**Arabidopsis thaliana BCAT3, Branched-chain-amino-acid aminotransferase 3, chloroplastic [Q9M401]**

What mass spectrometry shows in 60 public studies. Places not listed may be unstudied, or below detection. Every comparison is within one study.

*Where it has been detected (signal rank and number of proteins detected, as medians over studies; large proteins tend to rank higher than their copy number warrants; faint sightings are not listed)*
- rosette | rank 490 of 3100 (4 studies, 400 to 900)
- leaf epidermis | rank 530 of 3700 (1 study)
- whole plant | rank 640 of 4600 (5 studies, 480 to 2700)
- shoot | rank 660 of 4400 (5 studies, 280 to 870)
- leaf epidermis (Arabidopsis thaliana with Fusarium graminearum) | rank 670 of 3600 (1 study)
- seedling | rank 800 of 3800 (18 studies, middle half 660 to 1000)
- root | rank 990 of 5700 (6 studies, 360 to 2300)
- cultured cells | rank 900 of 3500 (3 studies, 850 to 2100)
- leaf | rank 810 of 2500 (15 studies, middle half 660 to 910)
- cell suspension culture | rank 1300 of 4800 (1 study)
- seedling (Arabidopsis thaliana with Actinacidiphila cocklensis) | rank 980 of 2400 (1 study)
- seedling (Arabidopsis thaliana with Actinacidiphila bryophytorum) | rank 1000 of 2400 (1 study)
- mature pollen | rank 1400 of 3700 (1 study)
- seed | rank 4600 of 7800 (1 study)

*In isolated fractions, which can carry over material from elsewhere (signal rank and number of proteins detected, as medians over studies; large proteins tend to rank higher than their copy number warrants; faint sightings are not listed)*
- leaf apoplast, apoplastic fluid | rank 480 of 1800 (1 study)
- leaf apoplast, apoplastic fluid (Arabidopsis thaliana with Albugo laibachii) | rank 560 of 2000 (1 study)
- cell suspension culture, soluble fraction | rank 970 of 6000 (1 study)

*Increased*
- YFP-AFP2 overexpression vs Col-0 wild type, in dry seeds of Arabidopsis thaliana: 3.1× (n=3)
- YFP-AFP2 overexpression vs dwa1 dwa2 double mutant, both in dwa1 dwa2 background, in dry seeds of Arabidopsis thaliana: quantified only in YFP-AFP2 dwa1 dwa2 (n=3)
- imbibed (48 h) vs after-ripened seeds, monosomal fraction, in seeds of Arabidopsis thaliana accession Col-0: 5.8× (n=3)
- imbibed (48 h) vs freshly harvested seeds, polysomal fraction, in seeds of Arabidopsis thaliana accession Col-0: 5.2× (n=3)
- 24 h white light vs 0 h (etiolated), in whole seedlings of Arabidopsis thaliana Col-0 grown 3 days in the dark: 1.7× (n=3)
- 48 h white light vs 0 h (etiolated), in whole seedlings of Arabidopsis thaliana Col-0 grown 3 days in the dark: 2.1× (n=3)
- 72 h white light vs 0 h (etiolated), in whole seedlings of Arabidopsis thaliana Col-0 grown 3 days in the dark: 2.1× (n=3)
- 96 h white light vs 0 h (etiolated), in whole seedlings of Arabidopsis thaliana Col-0 grown 3 days in the dark: 2.4× (n=3)

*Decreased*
- iron deficiency vs control, in rosette leaves of hydroponically grown Arabidopsis thaliana Col-0 plants: 1.6× (n=4)
- Cvi-0 vs Col-0, imbibed seeds, monosomal fraction, in seeds of Arabidopsis thaliana accession Cvi-0 vs seeds of Arabidopsis thaliana accession Col-0: 2.3× (n=3)
- var1-1 mutant vs wild type, under cold stress at 12 °C, in whole Arabidopsis thaliana plants: 2× (n=3)
- carbon starvation vs control with carbon, in Arabidopsis thaliana Col-0 plants: 1.5× (n=4)
- carbon starvation vs control with carbon, in atg5 knockout, in Arabidopsis thaliana plants: 2.9× (n=4)
- nitrogen starvation vs control with nitrogen, in atg5 knockout, in Arabidopsis thaliana plants: 1.9× (n=4)
- carbon starvation vs control with carbon, in atg7 knockout, in Arabidopsis thaliana plants: 2.5× (n=4); this study has 3 more such comparisons

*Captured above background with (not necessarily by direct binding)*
- GAPCP1-GFP pull-down vs GFP alone, in anti-GFP pull-downs of granule-enriched lysate from Arabidopsis thaliana seedlings grown in liquid culture at room temperature: quantified only in GAPCP1-GFP (n=4)
- Turbo-FMT pull-down vs Turbo-YFP pull-down, in streptavidin pull-downs of biotinylated proteins from Arabidopsis thaliana seedlings: quantified only in Turbo-FMT (n=3)